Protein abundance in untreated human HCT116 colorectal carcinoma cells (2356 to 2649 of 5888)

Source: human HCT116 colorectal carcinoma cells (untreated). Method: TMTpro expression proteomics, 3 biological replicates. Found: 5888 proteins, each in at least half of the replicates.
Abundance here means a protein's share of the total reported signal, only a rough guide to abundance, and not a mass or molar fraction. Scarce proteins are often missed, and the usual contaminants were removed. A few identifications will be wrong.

| Gene | Protein name | Abundance (ppm) |
| --- | --- | --- |
| TP53I3 | Quinone oxidoreductase PIG3 | 59 |
| GOLGA4 | Golgin subfamily A member 4 | 59 |
| GOLPH3 | Golgi phosphoprotein 3 | 59 |
| APPL1 | DCC-interacting protein 13-alpha | 59 |
| H3C15 | Histone H3.2 | 59 |
| SP100 | Nuclear autoantigen Sp-100 | 59 |
| LGMN | Legumain | 59 |
| SRSF9 | Serine/arginine-rich splicing factor 9 | 59 |
| CRTAP | Cartilage-associated protein | 59 |
| MAX | Protein max | 59 |
| CDK5RAP3 | CDK5 regulatory subunit-associated protein 3 | 58 |
| PDCD6 | Programmed cell death protein 6 | 58 |
| RNF25 | E3 ubiquitin-protein ligase RNF25 | 58 |
| DNAJC10 | DnaJ homolog subfamily C member 10 | 58 |
| PTPN23 | Tyrosine-protein phosphatase non-receptor type 23 | 58 |
| ADPRS | ADP-ribosylhydrolase ARH3 | 58 |
| TARDBP | TAR DNA-binding protein 43 | 58 |
| CHMP3 | Charged multivesicular body protein 3 | 58 |
| TMED9 | Transmembrane emp24 domain-containing protein 9 | 58 |
| DCTN6 | Dynactin subunit 6 | 58 |
| DPF2 | Zinc finger protein ubi-d4 | 58 |
| RUFY1 | RUN and FYVE domain-containing protein 1 | 58 |
| POLR3F | DNA-directed RNA polymerase III subunit RPC6 | 58 |
| MAP2K3 | Dual specificity mitogen-activated protein kinase kinase 3 | 58 |
| HSBP1 | Heat shock factor-binding protein 1 | 58 |
| NUDT12 | NAD-capped RNA hydrolase NUDT12 | 58 |
| SMARCE1 | SWI/SNF-related matrix-associated actin-dependent regulator of chromatin subfamily E member 1 | 58 |
| RBM14 | RNA-binding protein 14 | 58 |
| SEC24C | Protein transport protein Sec24C | 58 |
| DDX10 | Probable ATP-dependent RNA helicase DDX10 | 58 |
| FHL1 | Four and a half LIM domains protein 1 | 58 |
| PGAM5 | Serine/threonine-protein phosphatase PGAM5, mitochondrial | 58 |
| MECR | Enoyl-[acyl-carrier-protein] reductase, mitochondrial | 58 |
| PKN1 | Serine/threonine-protein kinase N1 | 57 |
| RPF2 | Ribosome production factor 2 homolog | 57 |
| NECAP1 | Adaptin ear-binding coat-associated protein 1 | 57 |
| BUB1B | Mitotic checkpoint serine/threonine-protein kinase BUB1 beta | 57 |
| ANAPC10 | Anaphase-promoting complex subunit 10 | 57 |
| WRNIP1 | ATPase WRNIP1 | 57 |
| SREK1 | Splicing regulatory glutamine/lysine-rich protein 1 | 57 |
| DDX20 | Probable ATP-dependent RNA helicase DDX20 | 57 |
| AP3M1 | AP-3 complex subunit mu-1 | 57 |
| NACA2 | Nascent polypeptide-associated complex subunit alpha-2 | 57 |
| ERCC6L | DNA excision repair protein ERCC-6-like | 57 |
| FAM114A1 | Protein NOXP20 | 57 |
| PTP4A2 | Protein tyrosine phosphatase type IVA 2 | 57 |
| CSK | Tyrosine-protein kinase CSK | 57 |
| PDRG1 | p53 and DNA damage-regulated protein 1 | 56 |
| CUSTOS | Protein CUSTOS | 56 |
| SIN3A | Paired amphipathic helix protein Sin3a | 56 |
| MRPS28 | Small ribosomal subunit protein bS1m | 56 |
| PCYT1A | Choline-phosphate cytidylyltransferase A | 56 |
| ENOSF1 | Mitochondrial enolase superfamily member 1 | 56 |
| AP2A2 | AP-2 complex subunit alpha-2 | 56 |
| STMN3 | Stathmin-3 | 56 |
| CDC37L1 | Hsp90 co-chaperone Cdc37-like 1 | 56 |
| CHURC1 | Protein Churchill | 56 |
| NUDCD3 | NudC domain-containing protein 3 | 56 |
| SEC23A | Protein transport protein Sec23A | 56 |
| JPT2 | Jupiter microtubule associated homolog 2 | 56 |
| CCDC117 | Coiled-coil domain-containing protein 117 | 56 |
| ATPAF2 | ATP synthase mitochondrial F1 complex assembly factor 2 | 56 |
| NUP210 | Nuclear pore membrane glycoprotein 210 | 56 |
| MRPS35 | Small ribosomal subunit protein mS35 | 56 |
| PAK1 | Serine/threonine-protein kinase PAK 1 | 56 |
| COX4I1 | Cytochrome c oxidase subunit 4 isoform 1, mitochondrial | 56 |
| PEF1 | Peflin | 56 |
| SREK1IP1 | Protein SREK1IP1 | 56 |
| CLYBL | Citramalyl-CoA lyase, mitochondrial | 55 |
| GNB1L | Guanine nucleotide-binding protein subunit beta-like protein 1 | 55 |
| ERI3 | ERI1 exoribonuclease 3 | 55 |
| GGPS1 | Geranylgeranyl pyrophosphate synthase | 55 |
| SMN1 | Survival motor neuron protein | 55 |
| RAP1B | Ras-related protein Rap-1b | 55 |
| RANBP6 | Ran-binding protein 6 | 55 |
| BPHL | Serine hydrolase BPHL | 55 |
| TRNT1 | CCA tRNA nucleotidyltransferase 1, mitochondrial | 55 |
| MDN1 | Midasin | 55 |
| RNF2 | E3 ubiquitin-protein ligase RING2 | 55 |
| PDF | Peptide deformylase, mitochondrial | 55 |
| ARL2 | ADP-ribosylation factor-like protein 2 | 55 |
| GNE | Bifunctional UDP-N-acetylglucosamine 2-epimerase/N-acetylmannosamine kinase | 55 |
| HSPA2 | Heat shock-related 70 kDa protein 2 | 55 |
| SDCBP | Syntenin-1 | 55 |
| CCN1 | CCN family member 1 | 55 |
| PARVA | Alpha-parvin | 55 |
| USP19 | Ubiquitin carboxyl-terminal hydrolase 19 | 55 |
| JUNB | Transcription factor JunB | 55 |
| ITGB5 | Integrin beta-5 | 55 |
| CIAO2A | Cytosolic iron-sulfur assembly component 2A | 55 |
| SDAD1 | Protein SDA1 homolog | 55 |
| CCDC150 | Coiled-coil domain-containing protein 150 | 55 |
| INTS4 | Integrator complex subunit 4 | 55 |
| ARRB1 | Beta-arrestin-1 | 55 |
| CHAF1A | Chromatin assembly factor 1 subunit A | 55 |
| ATE1 | Arginyl-tRNA--protein transferase 1 | 55 |
| VPS26B | Vacuolar protein sorting-associated protein 26B | 55 |
| ASAH1 | Acid ceramidase | 54 |
| CCS | Copper chaperone for superoxide dismutase | 54 |
| GBA1 | Lysosomal acid glucosylceramidase | 54 |
| CHERP | Calcium homeostasis endoplasmic reticulum protein | 54 |
| CCDC137 | Coiled-coil domain-containing protein 137 | 54 |
| HSP90AB4P | Putative heat shock protein HSP 90-beta 4 | 54 |
| IVNS1ABP | Influenza virus NS1A-binding protein | 54 |
| KDM1A | Lysine-specific histone demethylase 1A | 54 |
| RAP2B | Ras-related protein Rap-2b | 54 |
| AAR2 | Protein AAR2 homolog | 54 |
| TSR2 | Pre-rRNA-processing protein TSR2 homolog | 54 |
| RPN2 | Dolichyl-diphosphooligosaccharide--protein glycosyltransferase subunit 2 | 54 |
| KCNAB2 | Voltage-gated potassium channel subunit beta-2 | 54 |
| WDR6 | tRNA (34-2'-O)-methyltransferase regulator WDR6 | 54 |
| BAG4 | BAG family molecular chaperone regulator 4 | 54 |
| GOSR1 | Golgi SNAP receptor complex member 1 | 54 |
| PRPF38A | Pre-mRNA-splicing factor 38A | 54 |
| TPRKB | EKC/KEOPS complex subunit TPRKB | 54 |
| MAK16 | Protein MAK16 homolog | 54 |
| BIRC6 | Dual E2 ubiquitin-conjugating enzyme/E3 ubiquitin-protein ligase BIRC6 | 54 |
| POP7 | Ribonuclease P protein subunit p20 | 54 |
| ISCU | Iron-sulfur cluster assembly enzyme ISCU | 54 |
| PRPF38B | Pre-mRNA-splicing factor 38B | 53 |
| SMARCC2 | SWI/SNF complex subunit SMARCC2 | 53 |
| TIMM13 | Mitochondrial import inner membrane translocase subunit Tim13 | 53 |
| RAB3D | Ras-related protein Rab-3D | 53 |
| VPS28 | Vacuolar protein sorting-associated protein 28 homolog | 53 |
| PPP2R5D | Serine/threonine-protein phosphatase 2A 56 kDa regulatory subunit delta isoform | 53 |
| GRIPAP1 | GRIP1-associated protein 1 | 53 |
| MMAB | Corrinoid adenosyltransferase MMAB | 53 |
| DGLUCY | D-glutamate cyclase, mitochondrial | 53 |
| SCFD1 | Sec1 family domain-containing protein 1 | 53 |
| GPN3 | GPN-loop GTPase 3 | 53 |
| ALCAM | CD166 antigen | 53 |
| RALA | Ras-related protein Ral-A | 53 |
| ISY1 | Pre-mRNA-splicing factor ISY1 homolog | 53 |
| CHTOP | Chromatin target of PRMT1 protein | 53 |
| DCAF8 | DDB1- and CUL4-associated factor 8 | 53 |
| RNPS1 | RNA-binding protein with serine-rich domain 1 | 53 |
| CPSF2 | Cleavage and polyadenylation specificity factor subunit 2 | 53 |
| UTP3 | Something about silencing protein 10 | 53 |
| GNB2 | Guanine nucleotide-binding protein G(I)/G(S)/G(T) subunit beta-2 | 53 |
| TPM2 | Tropomyosin beta chain | 53 |
| COL6A1 | Collagen alpha-1(VI) chain | 53 |
| ATG7 | Ubiquitin-like modifier-activating enzyme ATG7 | 52 |
| NUBP1 | Cytosolic Fe-S cluster assembly factor NUBP1 | 52 |
| GTF2E2 | Transcription initiation factor IIE subunit beta | 52 |
| GIT1 | ARF GTPase-activating protein GIT1 | 52 |
| CARS2 | Probable cysteine--tRNA ligase, mitochondrial | 52 |
| TRUB1 | Pseudouridylate synthase TRUB1 | 52 |
| PES1 | Pescadillo homolog | 52 |
| VTI1A | Vesicle transport through interaction with t-SNAREs homolog 1A | 52 |
| RNF126 | E3 ubiquitin-protein ligase RNF126 | 52 |
| NPW | Neuropeptide W | 52 |
| AIMP2 | Aminoacyl tRNA synthase complex-interacting multifunctional protein 2 | 52 |
| AIFM2 | Ferroptosis suppressor protein 1 | 52 |
| MAD1L1 | Mitotic spindle assembly checkpoint protein MAD1 | 52 |
| NT5E | 5'-nucleotidase | 51 |
| TMED10 | Transmembrane emp24 domain-containing protein 10 | 51 |
| MACROH2A2 | Core histone macro-H2A.2 | 51 |
| GM2A | Ganglioside GM2 activator | 51 |
| PURB | Transcriptional regulator protein Pur-beta | 51 |
| NOC2L | Nucleolar complex protein 2 homolog | 51 |
| MRPS2 | Small ribosomal subunit protein uS2m | 51 |
| TNIK | TRAF2 and NCK-interacting protein kinase | 51 |
| ILK | Scaffold protein ILK | 51 |
| ELAVL1 | ELAV-like protein 1 | 51 |
| ATAD2 | ATPase family AAA domain-containing protein 2 | 51 |
| SPRYD4 | SPRY domain-containing protein 4 | 51 |
| RCHY1 | RING finger and CHY zinc finger domain-containing protein 1 | 51 |
| IRGQ | Immunity-related GTPase family Q protein | 51 |
| LAMB1 | Laminin subunit beta-1 | 51 |
| LSG1 | Large subunit GTPase 1 homolog | 51 |
| NSA2 | Ribosome biogenesis protein NSA2 homolog | 51 |
| FXN | Frataxin, mitochondrial | 50 |
| EPPK1 | Epiplakin | 50 |
| NCBP3 | Nuclear cap-binding protein subunit 3 | 50 |
| EDF1 | Endothelial differentiation-related factor 1 | 50 |
| SF3B5 | Splicing factor 3B subunit 5 | 50 |
| FOXK1 | Forkhead box protein K1 | 50 |
| MRM3 | rRNA methyltransferase 3, mitochondrial | 50 |
| KIFBP | KIF-binding protein | 50 |
| MORF4L2 | Mortality factor 4-like protein 2 | 50 |
| TIMM10 | Mitochondrial import inner membrane translocase subunit Tim10 | 50 |
| MYCBP | c-Myc-binding protein | 50 |
| MCAT | Malonyl-CoA-acyl carrier protein transacylase, mitochondrial | 50 |
| CDC42BPB | Serine/threonine-protein kinase MRCK beta | 50 |
| DDOST | Dolichyl-diphosphooligosaccharide--protein glycosyltransferase 48 kDa subunit | 50 |
| RAD1 | Cell cycle checkpoint protein RAD1 | 50 |
| SYNGR2 | Synaptogyrin-2 | 50 |
| KLHDC4 | Kelch domain-containing protein 4 | 50 |
| BAZ1B | Tyrosine-protein kinase BAZ1B | 50 |
| FMR1 | Fragile X messenger ribonucleoprotein 1 | 50 |
| RNF141 | RING finger protein 141 | 50 |
| SHPK | Sedoheptulokinase | 50 |
| EEF1E1 | Eukaryotic translation elongation factor 1 epsilon-1 | 50 |
| NEB | Nebulin | 50 |
| ISG15 | Ubiquitin-like protein ISG15 | 50 |
| SRPRA | Signal recognition particle receptor subunit alpha | 50 |
| GATD1 | Glutamine amidotransferase-like class 1 domain-containing protein 1 | 50 |
| ATP5PO | ATP synthase peripheral stalk subunit OSCP, mitochondrial | 50 |
| SRSF11 | Serine/arginine-rich splicing factor 11 | 49 |
| CYB5R3 | NADH-cytochrome b5 reductase 3 | 49 |
| DAP3 | Small ribosomal subunit protein mS29 | 49 |
| GPKOW | G-patch domain and KOW motifs-containing protein | 49 |
| RAD51AP1 | RAD51-associated protein 1 | 49 |
| PTPN1 | Tyrosine-protein phosphatase non-receptor type 1 | 49 |
| GMNN | Geminin | 49 |
| PKP2 | Plakophilin-2 | 49 |
| NOP53 | Ribosome biogenesis protein NOP53 | 49 |
| GPC1 | Glypican-1 | 49 |
| PPIG | Peptidyl-prolyl cis-trans isomerase G | 49 |
| STAM2 | Signal transducing adapter molecule 2 | 49 |
| MAP2K4 | Dual specificity mitogen-activated protein kinase kinase 4 | 49 |
| WAPL | Wings apart-like protein homolog | 49 |
| ALKBH5 | RNA demethylase ALKBH5 | 49 |
| CHRAC1 | Chromatin accessibility complex protein 1 | 49 |
| TRAPPC6B | Trafficking protein particle complex subunit 6B | 49 |
| VSNL1 | Visinin-like protein 1 | 49 |
| ASF1A | Histone chaperone ASF1A | 49 |
| JMJD6 | Bifunctional arginine demethylase and lysyl-hydroxylase JMJD6 | 48 |
| UBE2A | Ubiquitin-conjugating enzyme E2 A | 48 |
| OAS3 | 2'-5'-oligoadenylate synthase 3 | 48 |
| ZC2HC1A | Zinc finger C2HC domain-containing protein 1A | 48 |
| MVB12A | Multivesicular body subunit 12A | 48 |
| SNX8 | Sorting nexin-8 | 48 |
| FAH | Fumarylacetoacetase | 48 |
| NAPA | Alpha-soluble NSF attachment protein | 48 |
| NOC3L | Nucleolar complex protein 3 homolog | 48 |
| LIMD1 | LIM domain-containing protein 1 | 48 |
| AKAP8 | A-kinase anchor protein 8 | 48 |
| WDR36 | WD repeat-containing protein 36 | 48 |
| MVK | Mevalonate kinase | 48 |
| SLAIN2 | SLAIN motif-containing protein 2 | 48 |
| EPS8 | Epidermal growth factor receptor kinase substrate 8 | 48 |
| HERC2 | E3 ubiquitin-protein ligase HERC2 | 48 |
| REPS1 | RalBP1-associated Eps domain-containing protein 1 | 48 |
| SEC22B | Vesicle-trafficking protein SEC22b | 48 |
| AAMDC | Mth938 domain-containing protein | 48 |
| WTAP | Pre-mRNA-splicing regulator WTAP | 48 |
| ESYT1 | Extended synaptotagmin-1 | 48 |
| WDR33 | pre-mRNA 3' end processing protein WDR33 | 48 |
| ZMYM3 | Zinc finger MYM-type protein 3 | 48 |
| FHOD1 | FH1/FH2 domain-containing protein 1 | 48 |
| SDF2 | Stromal cell-derived factor 2 | 48 |
| HSPA13 | Heat shock 70 kDa protein 13 | 48 |
| THUMPD2 | U6 snRNA (guanine-N(2))-methyltransferase THUMPD2 | 48 |
| URI1 | Unconventional prefoldin RPB5 interactor 1 | 48 |
| HNRNPLL | Heterogeneous nuclear ribonucleoprotein L-like | 48 |
| POLR2K | DNA-directed RNA polymerases I, II, and III subunit RPABC4 | 48 |
| RIOX2 | Ribosomal oxygenase 2 | 48 |
| ARHGAP12 | Rho GTPase-activating protein 12 | 47 |
| RTN3 | Reticulon-3 | 47 |
| LARP7 | La-related protein 7 | 47 |
| P4HA2 | Prolyl 4-hydroxylase subunit alpha-2 | 47 |
| THOC5 | THO complex subunit 5 | 47 |
| YES1 | Tyrosine-protein kinase Yes | 47 |
| DPH2 | 2-(3-amino-3-carboxypropyl)histidine synthase subunit 2 | 47 |
| HNRNPH2 | Heterogeneous nuclear ribonucleoprotein H2 | 47 |
| PPP1R10 | Serine/threonine-protein phosphatase 1 regulatory subunit 10 | 47 |
| CPAP | Centrosomal P4.1-associated protein | 47 |
| PTCD3 | Small ribosomal subunit protein mS39 | 47 |
| ARL6IP1 | ADP-ribosylation factor-like protein 6-interacting protein 1 | 47 |
| FRG1 | Protein FRG1 | 47 |
| TBCC | Tubulin-specific chaperone C | 47 |
| ATP6V0D1 | V-type proton ATPase subunit d 1 | 47 |
| GABARAP | Gamma-aminobutyric acid receptor-associated protein | 47 |
| TJP2 | Tight junction protein 2 | 47 |
| PELP1 | Proline-, glutamic acid- and leucine-rich protein 1 | 47 |
| MRPS5 | Small ribosomal subunit protein uS5m | 47 |
| NFIC | Nuclear factor 1 C-type | 46 |
| UFL1 | E3 UFM1-protein ligase 1 | 46 |
| CD2BP2 | CD2 antigen cytoplasmic tail-binding protein 2 | 46 |
| MRPS22 | Small ribosomal subunit protein mS22 | 46 |
| ITGA2 | Integrin alpha-2 | 46 |
| ZNF428 | Zinc finger protein 428 | 46 |
| LRRC40 | Leucine-rich repeat-containing protein 40 | 46 |
| DNAJC17 | DnaJ homolog subfamily C member 17 | 46 |
| SNX12 | Sorting nexin-12 | 46 |
| MCC | Colorectal mutant cancer protein | 46 |
| MRPL32 | Large ribosomal subunit protein bL32m | 46 |
| MAPRE3 | Microtubule-associated protein RP/EB family member 3 | 46 |
| BICD2 | Protein bicaudal D homolog 2 | 45 |
| NPC2 | NPC intracellular cholesterol transporter 2 | 45 |
| NUDT16 | U8 snoRNA-decapping enzyme | 45 |
| TNRC6A | Trinucleotide repeat-containing gene 6A protein | 45 |
| ADAM17 | Disintegrin and metalloproteinase domain-containing protein 17 | 45 |
| GFER | FAD-linked sulfhydryl oxidase ALR | 45 |
| PLCG1 | 1-phosphatidylinositol 4,5-bisphosphate phosphodiesterase gamma-1 | 45 |
| CIAO2B | Cytosolic iron-sulfur assembly component 2B | 45 |
| BBLN | Bublin coiled-coil protein | 45 |
| MRI1 | Methylthioribose-1-phosphate isomerase | 45 |
| YY1 | Transcriptional repressor protein YY1 | 45 |
| CPNE7 | Copine-7 | 45 |
| SOX9 | Transcription factor SOX-9 | 45 |
| NDUFS2 | NADH dehydrogenase [ubiquinone] iron-sulfur protein 2, mitochondrial | 45 |
| AFG2B | ATPase family gene 2 protein homolog B | 45 |